== GRSF1 (G-rich RNA sequence binding factor 1) in Equus caballus ==

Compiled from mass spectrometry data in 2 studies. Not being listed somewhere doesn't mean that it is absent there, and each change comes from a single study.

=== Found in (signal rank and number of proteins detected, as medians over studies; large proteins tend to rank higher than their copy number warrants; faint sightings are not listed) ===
right ventricle	rank 1300 of 4600 (1 study)
left ventricle	rank 1200 of 3600 (2 studies, 1200 to 1300)
left atrium	rank 1300 of 3800 (2 studies, 1200 to 1400)
right atrium	rank 1400 of 3900 (2 studies, 1300 to 1500)